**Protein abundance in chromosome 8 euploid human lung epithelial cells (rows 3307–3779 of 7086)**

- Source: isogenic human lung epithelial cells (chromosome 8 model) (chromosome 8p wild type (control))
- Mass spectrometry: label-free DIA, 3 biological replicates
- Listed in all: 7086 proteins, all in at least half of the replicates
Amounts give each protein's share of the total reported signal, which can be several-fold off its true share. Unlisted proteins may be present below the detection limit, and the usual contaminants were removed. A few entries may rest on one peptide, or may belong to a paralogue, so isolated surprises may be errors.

rank	gene	amount (ppm)
3307	TBC1D23	42
3308	GPN1	42
3309	SMPD4	42
3310	PIK3C3	42
3311	IMPA2	42
3312	NMRAL1	42
3313	NFIX	42
3314	MKRN1	42
3315	BROX	42
3316	KIF1C	42
3317	TAB1	42
3318	MT-ND4	42
3319	ELP2	42
3320	PEDS1	42
3321	SLIT1	42
3322	INTS11	42
3323	MT-CYB	42
3324	CCN2	42
3325	IFIT5	42
3326	TMEM263	42
3327	ARSA	42
3328	PPIL4	42
3329	WNK1	42
3330	STXBP3	42
3331	PIGT	41
3332	STX12	41
3333	MSTO1	41
3334	ARL2BP	41
3335	C18orf21	41
3336	THADA	41
3337	URB2	41
3338	SFT2D2	41
3339	NOL10	41
3340	NDUFA6	41
3341	MFN1	41
3342	MTA1	41
3343	ASF1B	41
3344	TMEM87A	41
3345	INTS3	41
3346	C9orf78	41
3347	NAA20	41
3348	THOC1	41
3349	MDP1	41
3350	CLCC1	41
3351	PI3	41
3352	IRF2BP2	41
3353	MOV10	41
3354	STRN4	41
3355	ZW10	41
3356	INPP5F	41
3357	RNF220	41
3358	ATXN7L3B	41
3359	LEMD2	41
3360	RPAP3	41
3361	PRUNE1	41
3362	CDC26	41
3363	CTSZ	41
3364	PDHX	41
3365	FRG1	41
3366	PPWD1	41
3367	SMARCB1	41
3368	PIGU	41
3369	FKBP15	41
3370	UGGT2	41
3371	CDKN2AIP	41
3372	APOBEC3C	41
3373	LNPK	41
3374	SDHC	41
3375	CDC42BPB	41
3376	SLC30A1	41
3377	PPM1A	41
3378	DDX51	41
3379	MRPL10	41
3380	DYNLL2	40
3381	ABI2	40
3382	FADD	40
3383	GPALPP1	40
3384	MAPKAPK3	40
3385	TATDN1	40
3386	IKBKG	40
3387	ITGB6	40
3388	CUX1	40
3389	PPM1B	40
3390	SETD3	40
3391	RDH13	40
3392	POLR2I	40
3393	STK10	40
3394	EXOC7	40
3395	SLC27A4	40
3396	CASP6	40
3397	PPAN	40
3398	ASB6	40
3399	WASL	40
3400	GPATCH4	40
3401	OGFR	40
3402	ZC3H7B	40
3403	BCKDHB	40
3404	EIF2B2	40
3405	POGLUT1	40
3406	RABGAP1	40
3407	CCDC22	40
3408	IGSF1	40
3409	CCDC137	40
3410	PARP12	40
3411	NKRF	40
3412	TPRKB	40
3413	DCTN6	40
3414	CDK5RAP3	40
3415	UBAP1	40
3416	SLFN5	40
3417	POLR1B	40
3418	KIF23	40
3419	VWA8	40
3420	NSUN4	40
3421	ZNHIT2	40
3422	RACGAP1	40
3423	AKAP1	40
3424	TMEM41A	40
3425	BAG1	40
3426	OASL	40
3427	GNG2	40
3428	TTI1	40
3429	CMTR1	40
3430	CDC23	40
3431	GTF3C3	40
3432	NUBPL	40
3433	DTX3L	40
3434	IFI44	40
3435	NUDCD3	39
3436	CDH3	39
3437	BRCC3	39
3438	LDLRAP1	39
3439	OSBPL10	39
3440	DNAJC10	39
3441	ANKLE2	39
3442	RBM5	39
3443	ISY1	39
3444	KYNU	39
3445	AASDHPPT	39
3446	HMGN1	39
3447	SRGAP1	39
3448	TSEN34	39
3449	GNL3L	39
3450	YIPF4	39
3451	ISG20	39
3452	RBM12B	39
3453	SERPINB13	39
3454	IPO11	39
3455	MED27	39
3456	RRAS2	39
3457	SMARCC2	39
3458	BDH1	39
3459	STK3	39
3460	STX16	39
3461	CNOT2	39
3462	UBR7	39
3463	CCNB1	39
3464	YRDC	39
3465	RDH14	39
3466	PTGR2	39
3467	NECAP1	39
3468	TJAP1	39
3469	MPI	39
3470	SLFN11	39
3471	SCPEP1	39
3472	TOE1	39
3473	CASK	39
3474	CHMP2B	39
3475	HOMER1	39
3476	UBE2E3	39
3477	OS9	39
3478	BAD	38
3479	SPECC1L	38
3480	SYNJ1	38
3481	PSMB9	38
3482	INTS13	38
3483	RABAC1	38
3484	ACP2	38
3485	PTDSS1	38
3486	SKIC2	38
3487	GOLGB1	38
3488	MAP2K2	38
3489	TIMMDC1	38
3490	FCF1	38
3491	TMEM106B	38
3492	TIMM23	38
3493	SCAMP2	38
3494	LLGL1	38
3495	RIDA	38
3496	MCFD2	38
3497	DCAF1	38
3498	MCL1	38
3499	STRIP1	38
3500	NADSYN1	38
3501	RPE	38
3502	SIL1	38
3503	MRPS30	38
3504	RIOK3	38
3505	SIN3A	38
3506	PANK4	38
3507	SLC4A1AP	38
3508	ADO	38
3509	PKP1	38
3510	LPCAT2	38
3511	PPP2R5C	38
3512	RAB2B	38
3513	RIMOC1	38
3514	NACC1	38
3515	ATG101	38
3516	MAP7	38
3517	PCID2	38
3518	IL1A	38
3519	CYTH1	38
3520	DDX52	38
3521	TLE1	38
3522	PROSER2	38
3523	GON7	38
3524	USP19	38
3525	ZNF706	38
3526	AMPD2	38
3527	CETN2	38
3528	STAM2	38
3529	PRORP	38
3530	PLAUR	38
3531	POLR1D	38
3532	MON2	38
3533	ENDOG	37
3534	CORO1A	37
3535	GOLGA1	37
3536	CNOT3	37
3537	RBM15	37
3538	HELLS	37
3539	ATG4B	37
3540	TOR1B	37
3541	DIP2B	37
3542	CHCHD1	37
3543	DPH1	37
3544	NGDN	37
3545	DAG1	37
3546	CNOT10	37
3547	GLDC	37
3548	ATL2	37
3549	LSM1	37
3550	SIGMAR1	37
3551	PALS2	37
3552	GTPBP10	37
3553	TIMP3	37
3554	CRIPT	37
3555	COG4	37
3556	ZC3HC1	37
3557	MOB2	37
3558	PYCR1	37
3559	ZNF716	37
3560	TFCP2	37
3561	IFT27	37
3562	GOLPH3	37
3563	MSH3	37
3564	CUSTOS	37
3565	C11orf54	37
3566	AGPAT5	37
3567	ANAPC16	37
3568	DDR1	37
3569	RABEP1	37
3570	AURKB	37
3571	SPART	37
3572	HMBS	37
3573	MX2	37
3574	KRI1	37
3575	TSPAN3	37
3576	NUSAP1	37
3577	STRN3	37
3578	CD276	37
3579	XPO6	37
3580	PIH1D1	37
3581	CALCOCO1	37
3582	MNAT1	37
3583	COMMD8	37
3584	ZC3H18	37
3585	AP1M2	37
3586	B4GALT1	37
3587	PRIM1	37
3588	NHSL3	37
3589	AGRN	36
3590	DHX57	36
3591	GAA	36
3592	GFER	36
3593	GGA1	36
3594	SOX15	36
3595	ORC4	36
3596	SMAP2	36
3597	ABCB7	36
3598	WLS	36
3599	RBFOX2	36
3600	MAGED2	36
3601	ZFYVE16	36
3602	EXOC1	36
3603	PTMS	36
3604	WDR55	36
3605	IKBIP	36
3606	CIAO2A	36
3607	AFG2B	36
3608	HPF1	36
3609	CRYM	36
3610	EPS8	36
3611	MPRIP	36
3612	SDF4	36
3613	NDUFA12	36
3614	PNKD	36
3615	BRWD3	36
3616	SLC25A17	36
3617	DERL2	36
3618	STRN	36
3619	LYN	36
3620	SMARCA2	36
3621	MPHOSPH10	36
3622	EARS2	36
3623	OPLAH	36
3624	SNX33	36
3625	PVR	36
3626	ATG5	36
3627	VPS53	36
3628	KTI12	36
3629	PAIP2	35
3630	KYAT3	35
3631	Q6ZSR9	35
3632	INPP4B	35
3633	JAGN1	35
3634	NKAP	35
3635	DNAJC13	35
3636	USP47	35
3637	PTPMT1	35
3638	PSME3IP1	35
3639	MT-CO3	35
3640	TSC22D2	35
3641	TRAPPC1	35
3642	ECI2	35
3643	ESF1	35
3644	STX5	35
3645	VRK2	35
3646	AGO1	35
3647	CDC42EP1	35
3648	USP8	35
3649	CDK5	35
3650	SLX9	35
3651	TCAF1	35
3652	SH3BP1	35
3653	CNOT7	35
3654	MICOS13	35
3655	DICER1	35
3656	MORC3	35
3657	SNX17	35
3658	FAM91A1	35
3659	BCS1L	35
3660	ATXN2	35
3661	PCLAF	35
3662	PIK3R4	35
3663	HS1BP3	35
3664	PDE4D	35
3665	ZNF593	35
3666	RWDD4	35
3667	DNAJC2	35
3668	PTPRF	35
3669	IRF2BPL	35
3670	FTSJ1	35
3671	RPTOR	34
3672	STX17	34
3673	ARHGDIB	34
3674	WDR26	34
3675	MCRIP1	34
3676	TAP2	34
3677	ARL6	34
3678	SPG21	34
3679	MARCHF5	34
3680	FNIP1	34
3681	FAM83D	34
3682	GEMIN6	34
3683	EXOC2	34
3684	ARHGAP17	34
3685	POLRMT	34
3686	SNX27	34
3687	ALG8	34
3688	PITRM1	34
3689	TBC1D2B	34
3690	TST	34
3691	HAUS4	34
3692	COMMD5	34
3693	NDC1	34
3694	GTF3C2	34
3695	DUSP12	34
3696	USP24	34
3697	LEO1	34
3698	SMIM12	34
3699	MCAT	34
3700	MED17	34
3701	PCIF1	34
3702	ZDHHC5	34
3703	POLR3D	34
3704	POLA2	34
3705	CC2D1A	34
3706	PTDSS2	34
3707	PPP4R3B	34
3708	DHX30	34
3709	XPO4	34
3710	PCM1	34
3711	PANX1	34
3712	PLEKHA1	34
3713	PPP6R1	34
3714	GINS4	34
3715	ARRDC1	34
3716	EPN1	34
3717	ELAVL2	34
3718	PDF	34
3719	POLR2G	34
3720	IMPACT	34
3721	UBQLN4	34
3722	TACO1	34
3723	RAP1A	34
3724	SMYD5	34
3725	CDC16	34
3726	RSRC2	34
3727	ALG1	34
3728	CYGB	33
3729	RSF1	33
3730	POLR3A	33
3731	MED24	33
3732	GATAD2B	33
3733	ACAP2	33
3734	RABL3	33
3735	LCMT1	33
3736	MAN2B1	33
3737	FBXL18	33
3738	ASPSCR1	33
3739	LPCAT3	33
3740	PTPRE	33
3741	MAPK10	33
3742	LIG3	33
3743	MTA3	33
3744	RIOX1	33
3745	BLNK	33
3746	TSPYL1	33
3747	ARFGAP1	33
3748	CTNNBIP1	33
3749	TXN2	33
3750	MYO5B	33
3751	AK6	33
3752	PPP3R1	33
3753	CTH	33
3754	NXT1	33
3755	NAA40	33
3756	DKK1	33
3757	CHAF1B	33
3758	RAB23	33
3759	LTN1	33
3760	OCRL	33
3761	WDR44	33
3762	ZCCHC17	33
3763	NELFA	33
3764	MFGE8	33
3765	GTF2H3	33
3766	TRMT2A	33
3767	ZWILCH	33
3768	TOR4A	33
3769	NDUFB7	33
3770	RPS19BP1	33
3771	COPRS	33
3772	COMMD2	33
3773	VPS18	33
3774	MRPL27	33
3775	SHPK	33
3776	ERAL1	33
3777	PPP1R11	33
3778	ARAF	33
3779	OSBPL9	33